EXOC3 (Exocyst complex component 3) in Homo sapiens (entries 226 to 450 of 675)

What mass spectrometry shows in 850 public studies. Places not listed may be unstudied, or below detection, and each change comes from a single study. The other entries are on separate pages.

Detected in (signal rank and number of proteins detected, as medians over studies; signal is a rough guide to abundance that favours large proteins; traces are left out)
- colon organoids | no. 2200 of 5400 (2 studies, 1400 to 3000)
- pericytes (Homo sapiens with Human immunodeficiency virus 1 with Severe acute respiratory syndrome coronavirus 2) | no. 2400 of 6500 (1 study)
- dermal fibroblasts | no. 2200 of 5700 (9 studies, middle half 1800 to 2500)
- neutrophils | no. 1600 of 3000 (4 studies, 1000 to 2300)
- HaCaT cells (Homo sapiens with Human alphaherpesvirus 1) | no. 2300 of 5800 (1 study)
- Merkel cell carcinoma xenograft tumor (Homo sapiens with Mus musculus) | no. 3100 of 11000 (1 study)
- KM12C cells | no. 2500 of 6800 (1 study)
- liver sinusoidal endothelial cells | no. 2500 of 6800 (1 study)
- BJ fibroblasts | no. 1500 of 2500 (1 study)
- bone marrow mesenchymal stromal cells | no. 2100 of 4800 (2 studies, 1900 to 2300)
- SW480 cells | no. 2600 of 7400 (6 studies, 1300 to 4000)
- telencephalic organoids | no. 2300 of 5900 (1 study)
- SNU-387 cells | no. 2400 of 6300 (2 studies)
- epidermis of skin equivalent | no. 1800 of 3700 (1 study)
- ML-2 cells | no. 2300 of 5800 (1 study)
- nasal epithelium ALI culture | no. 2000 of 4300 (1 study)
- PLB-985 cells | no. 2300 of 5900 (1 study)
- cancer cell lines | no. 2500 of 6900 (2 studies, 2100 to 2900)
- differentiated neurons | no. 1700 of 3200 (1 study)
- NCI-H1975 cells | no. 2700 of 7900 (1 study)
- THP-1 cells | no. 2400 of 6000 (11 studies, middle half 1700 to 2500)
- neuroepithelial stem cells | no. 1700 of 3200 (1 study)
- anterior lens capsule | no. 2300 of 5500 (1 study)
- LX-2 cells | no. 2600 of 7300 (2 studies)
- HFFF2 cells | no. 2500 of 6700 (1 study)
- endothelial cells | no. 2000 of 4300 (1 study)
- brain microvascular endothelial cells | no. 2100 of 4900 (5 studies, 1800 to 3700)
- OPM-2 cells | no. 2800 of 8100 (1 study)
- KBM-7 cells | no. 2700 of 7500 (1 study)
- nasal epithelium ALI culture (Homo sapiens with Severe acute respiratory syndrome coronavirus 2) | no. 2000 of 4300 (1 study)
- iPSC-derived dopaminergic neurons | no. 2900 of 8800 (1 study)
- pericytes (Homo sapiens with Severe acute respiratory syndrome coronavirus 2) | no. 2500 of 6500 (1 study)
- blood | no. 1800 of 3400 (1 study)
- MCF-7 cells | no. 2500 of 6400 (20 studies, middle half 2100 to 2800)
- astrocytes (Homo sapiens with Severe acute respiratory syndrome coronavirus 2) | no. 2300 of 5600 (1 study)
- patient-derived tumoroids | no. 2500 of 6600 (1 study)
- KG-1 cells | no. 2400 of 6000 (1 study)
- SET-2 cells | no. 2400 of 5900 (1 study)
- amnion | no. 1400 of 2100 (1 study)
- SW620 cells | no. 2600 of 6800 (3 studies, 1900 to 2900)
- brain | no. 2400 of 5700 (2 studies, 1700 to 3000)
- Huh1 cells | no. 2400 of 5900 (2 studies, 2200 to 2600)
- hESC-derived organoids | no. 2700 of 7200 (1 study)
- liver spheroids | no. 2400 of 5900 (1 study)
- iPSC-derived neurons | no. 2600 of 6800 (6 studies, 1700 to 4200)
- SKM-1 cells | no. 2400 of 6000 (1 study)
- BT-474 cells | no. 2400 of 5800 (4 studies, 1900 to 2900)
- UT-7 cells | no. 2400 of 5900 (1 study)
- MDA-MB-231 cells | no. 2400 of 5800 (18 studies, middle half 1900 to 2800)
- RERF-LC-KJ cells | no. 1800 of 3300 (1 study)
- Flp-In T-REx 293 cells | no. 2900 of 8300 (1 study)
- HPAF-II cells | no. 2200 of 4900 (1 study)
- microglia | no. 2700 of 7200 (1 study)
- MM.1S cells | no. 2500 of 6400 (6 studies, 2200 to 3700)
- adrenal gland | no. 2700 of 6900 (2 studies, 2300 to 3000)
- SIG-M5 cells | no. 2400 of 5800 (1 study)
- H460 cells | no. 2600 of 6500 (1 study)
- differentiated neural progenitor cells | no. 2500 of 5900 (1 study)
- T-ALL cells | no. 2800 of 7500 (1 study)
- middle temporal gyrus | no. 1800 of 3200 (1 study)
- AML blasts | no. 2400 of 5800 (2 studies, 1900 to 3000)
- Jurkat cells | no. 2700 of 7100 (10 studies, middle half 2600 to 2900)
- EOL-1 cells | no. 2500 of 5900 (1 study)
- PL-21 cells | no. 2400 of 5700 (1 study)
- proximal tubular epithelial cells | no. 2600 of 6400 (1 study)
- brainstem | no. 2000 of 4000 (1 study)
- visceral adipose tissue | no. 1500 of 2300 (1 study)
- D283 Med cells | no. 3200 of 9600 (1 study)
- NB4 cells | no. 2300 of 4900 (2 studies, 2100 to 2400)
- OCI-AML5 cells | no. 2500 of 5900 (1 study)
- myocardium | no. 2500 of 6000 (1 study)
- astrocytes (Homo sapiens with Human immunodeficiency virus 1 with Severe acute respiratory syndrome coronavirus 2) | no. 2400 of 5600 (1 study)
- KG-1a cells | no. 2500 of 6000 (1 study)
- lung | no. 2500 of 5800 (5 studies, 1800 to 3100)
- HEL92.1.7 cells | no. 2500 of 5800 (1 study)
- soleus muscle | no. 2200 of 4700 (2 studies, 2100 to 2300)
- mobilized peripheral blood CD34+ cells | no. 3000 of 8300 (1 study)
- embryoid bodies | no. 2800 of 7200 (1 study)
- SUM159PT cells | no. 2500 of 5600 (5 studies, 1300 to 3800)
- glioblastoma tumor | no. 1800 of 3100 (1 study)
- Ewing sarcoma xenograft tumors (Homo sapiens with Mus musculus) | no. 2500 of 5600 (1 study)
- sensorimotor cortex | no. 1900 of 3200 (1 study)
- UPMM2 cells | no. 1800 of 3000 (1 study)
- Patu-T cells | no. 1700 of 2800 (1 study)
- SD-1 cells | no. 2500 of 5700 (1 study)
- HEK293 cells | no. 2800 of 7100 (28 studies, middle half 2500 to 3300)
- craniopharyngioma | no. 2000 of 3600 (1 study)
- embryonic stem cells | no. 2800 of 7200 (5 studies, 2000 to 3600)
- SW1463 cells | no. 3100 of 8600 (1 study)
- iPSC-derived myoblasts | no. 2500 of 5700 (1 study)
- bladder cancer cell lines | no. 2300 of 4900 (1 study)
- cerebral organoids | no. 2700 of 6800 (5 studies, 1700 to 4000)
- blastocyst | no. 2500 of 5800 (1 study)
- fibroblasts (Homo sapiens with Human betaherpesvirus 5) | no. 2800 of 6900 (1 study)
- OECM-1 cells | no. 2700 of 6700 (1 study)
- gastric cancer cell lines | no. 2900 of 7500 (1 study)
- leukemic stem/progenitor cells | no. 3000 of 7800 (1 study)
- Calu-3 cells (Homo sapiens with Severe acute respiratory syndrome coronavirus 2) | no. 2900 of 7400 (4 studies, 1800 to 3100)
- CD34+ hematopoietic stem/progenitor cells | no. 2800 of 7000 (1 study)
- limbal epithelial stem cells | no. 2100 of 4100 (1 study)
- temporal artery | no. 2200 of 4200 (1 study)
- right atrium | no. 2400 of 5200 (2 studies, 2000 to 2900)
- intestinal organoid monolayers (Homo sapiens with microbial community) | no. 2700 of 6300 (1 study)
- intestinal epithelial cell monolayers | no. 2500 of 5500 (1 study)
- iPSC-derived midbrain dopaminergic neurons | no. 2800 of 6800 (2 studies, 2700 to 2800)
- NALM-6 cells | no. 3000 of 8100 (1 study)
- neurons | no. 2600 of 5800 (1 study)
- occipital artery | no. 2200 of 4200 (1 study)
- WI-38 cells | no. 1700 of 2500 (1 study)
- RKO cells | no. 2700 of 6500 (6 studies, 1800 to 3400)
- Panc 10.05 cells | no. 2500 of 5500 (1 study)
- UPMM3 cells | no. 1900 of 3200 (1 study)
- double-positive cells | no. 2600 of 5800 (1 study)
- stem cell-derived cerebral organoids | no. 2500 of 5600 (1 study)
- 293T cells | no. 3000 of 7600 (1 study)
- cholangiocytes | no. 3000 of 7500 (1 study)
- skull | no. 2200 of 4200 (2 studies, 1800 to 2600)
- 293T cells (Homo sapiens with Severe acute respiratory syndrome coronavirus 2) | no. 3000 of 7600 (1 study)
- DLD-1 cells | no. 3000 of 7800 (4 studies, 1700 to 3900)
- ovarian carcinoma | no. 2300 of 4400 (1 study)
- intrahepatic cholangiocarcinoma cell lines | no. 1800 of 2700 (1 study)
- neural progenitor cells | no. 2900 of 7300 (3 studies, 2700 to 3800)
- OCI-AML3 cells | no. 2500 of 5200 (2 studies, 2200 to 2700)
- trophoblast stem cells | no. 2500 of 5200 (2 studies, 2300 to 2700)
- Ramos cells | no. 2800 of 6700 (2 studies)
- SK-OV-3 cells | no. 2400 of 4800 (3 studies, 2400 to 3200)
- activated CD4+ T cells | no. 2000 of 3400 (1 study)
- U2OS cells | no. 2900 of 7000 (10 studies, middle half 2400 to 3400)
- LS1034 cells | no. 3100 of 7900 (1 study)
- high-grade glioma | no. 2300 of 4600 (1 study)
- prostate cancer cells | no. 3400 of 9600 (1 study)
- articular chondrocytes | no. 2900 of 7200 (1 study)
- SK-MEL-147 cells | no. 3100 of 8000 (1 study)
- brown adipocytes | no. 1900 of 3100 (1 study)
- SW1990 cells | no. 2900 of 7000 (1 study)
- SW480 and SW620 cells | no. 2100 of 3700 (1 study)
- naive T cells | no. 2600 of 5400 (1 study)
- stratum corneum | no. 2100 of 3500 (1 study)
- H4 cells | no. 2500 of 5100 (1 study)
- SU.86.86 cells | no. 3100 of 7900 (1 study)
- myoblasts | no. 2000 of 3400 (1 study)
- cardiac fibroblasts | no. 2200 of 3900 (1 study)
- myoblasts (Homo sapiens with Zika virus) | no. 2000 of 3300 (1 study)
- MOLM-13 cells | no. 2700 of 5800 (3 studies, 2500 to 2900)
- MOLT-4 cells | no. 2600 of 5600 (2 studies, 2300 to 2900)
- colon mucosa | no. 2500 of 4900 (1 study)
- UPMD2 cells | no. 2000 of 3200 (1 study)
- A431 cells | no. 3100 of 8000 (2 studies, 3000 to 3200)
- AsPC-1 cells | no. 2600 of 5300 (2 studies, 2400 to 2700)
- exocrine pancreas | no. 2700 of 5800 (2 studies, 2000 to 3400)
- JJN-3 cells | no. 3200 of 8400 (1 study)
- meibomian gland carcinoma cells | no. 2200 of 3800 (1 study)
- colon goblet cells | no. 2900 of 6800 (1 study)
- RPE1 cells | no. 2500 of 5100 (2 studies, 2200 to 2900)
- skin tumor | no. 2900 of 6500 (1 study)
- thyroid gland | no. 2300 of 4100 (2 studies, 2200 to 2400)
- SCaBER cells | no. 2600 of 5400 (1 study)
- granulosa cells | no. 2400 of 4600 (3 studies, 1700 to 2400)
- Ewing sarcoma cells | no. 3100 of 7300 (1 study)
- OMM2.5 cells | no. 2100 of 3400 (1 study)
- OCI-AML2 cells | no. 2600 of 5200 (2 studies, 2500 to 2700)
- 143B cells | no. 2400 of 4500 (1 study)
- Tig120 fibroblasts | no. 2100 of 3500 (1 study)
- HFFF2 cells (Homo sapiens with Human betaherpesvirus 5) | no. 3000 of 6800 (1 study)
- iPSC-derived cardiomyocytes | no. 2900 of 6400 (4 studies, 2400 to 3000)
- pancreatic tumor epithelium | no. 2000 of 3200 (1 study)
- Purkinje cells | no. 2100 of 3400 (1 study)
- HEK293A cells | no. 2400 of 4400 (1 study)
- LM2 cells | no. 3100 of 7400 (1 study)
- HCC1937 cells | no. 2300 of 4100 (1 study)
- induced regulatory T cells | no. 2100 of 3500 (1 study)
- Calu-3 cells | no. 3100 of 7400 (2 studies, 2800 to 3500)
- vertebra | no. 2700 of 5700 (1 study)
- LNCaP AI cells | no. 3000 of 6700 (1 study)
- MCF10A cells | no. 3100 of 7200 (5 studies, 2200 to 4200)
- SKOV3-IP1 cells | no. 2900 of 6300 (1 study)
- pancreatic duct-like organoids | no. 2600 of 5200 (2 studies, 2600 to 2700)
- KM12SM cells | no. 3000 of 6700 (1 study)
- MNT-1 cells | no. 2800 of 5800 (2 studies, 2300 to 3300)
- JeKo-1 cells | no. 2700 of 5500 (1 study)
- trophectoderm stem cells | no. 2000 of 3000 (1 study)
- A549 cells | no. 3100 of 7300 (17 studies, middle half 3000 to 3500)
- monocytes | no. 2000 of 3000 (1 study)
- Caco-2 cells | no. 2800 of 6000 (4 studies, 1000 to 3100)
- SK-BR-3 cells | no. 2800 of 5700 (2 studies, 1600 to 3900)
- iPSC-derived endothelial cells | no. 3000 of 6700 (1 study)
- cultured adipocytes | no. 2800 of 6000 (1 study)
- A375 cells | no. 2900 of 6000 (12 studies, middle half 2600 to 3400)
- enteroids | no. 2900 of 6300 (1 study)
- MIA PaCa-2 cells | no. 2900 of 6100 (7 studies, 2200 to 4400)
- stem cell-derived cardiomyocyte aggregates | no. 2300 of 4000 (1 study)
- EBC-1 cells | no. 3100 of 7100 (1 study)
- ERα-CALUX cells | no. 2500 of 4700 (1 study)
- HEK293T cells | no. 3000 of 6400 (26 studies, middle half 2600 to 3300)
- N/TERT keratinocytes | no. 2500 of 4700 (1 study)
- Huh7 cells (Homo sapiens with Severe acute respiratory syndrome coronavirus 2) | no. 3200 of 7600 (1 study)
- RS4;11 cells | no. 2800 of 5800 (1 study)
- AML cells | no. 2800 of 5800 (4 studies, 1700 to 3800)
- Huh7 cells | no. 3200 of 7600 (7 studies, 1800 to 4300)
- left ventricle | no. 2900 of 6200 (3 studies, 1700 to 3000)
- memory T cells | no. 2800 of 5500 (1 study)
- A375R cells | no. 2800 of 5600 (1 study)
- HepG2 cells | no. 3300 of 7700 (13 studies, middle half 2600 to 3900)
- induced pluripotent stem cells | no. 3300 of 7800 (11 studies, middle half 3000 to 3900)
- CD34+ bone marrow cells | no. 2400 of 4100 (1 study)
- A549-ACE2 cells (Homo sapiens with Severe acute respiratory syndrome coronavirus 2) | no. 2800 of 5700 (2 studies, 2500 to 3100)
- breast | no. 3000 of 6600 (2 studies, 2600 to 3500)
- CaOV3 cells | no. 2700 of 5000 (1 study)
- HEK293 Flp-In cells | no. 3500 of 8400 (1 study)
- SK-MEL-2 cells | no. 3400 of 8000 (1 study)
- skeletal muscle | no. 2700 of 5100 (1 study)
- keratinocytes | no. 2500 of 4300 (3 studies, 1800 to 2500)
- 22Rv1 cells | no. 2900 of 6000 (5 studies, 2200 to 3100)
- low-grade serous ovarian cancer cells | no. 2200 of 3400 (1 study)
- SCC13 cells | no. 2500 of 4400 (1 study)
- A549 cells (Homo sapiens with Influenza A virus) | no. 3500 of 8600 (3 studies, 3400 to 3900)
- peripheral blood leukocytes | no. 2400 of 4100 (1 study)
- cartilage chondrocytes | no. 2100 of 3100 (1 study)
- iPSC-derived astrocytes | no. 3200 of 6800 (4 studies, 2500 to 3400)
- MEG-01 cells | no. 3300 of 7300 (2 studies, 2300 to 4200)
- umbilical vein endothelial cells | no. 2900 of 5900 (3 studies, 1800 to 4400)
- temporal lobe | no. 2400 of 3800 (1 study)
- Huh7 cells (Homo sapiens with SARS coronavirus) | no. 3100 of 6500 (1 study)
- breast tumor | no. 2600 of 4700 (4 studies, 1900 to 2800)
- BLM cells | no. 3400 of 7700 (1 study)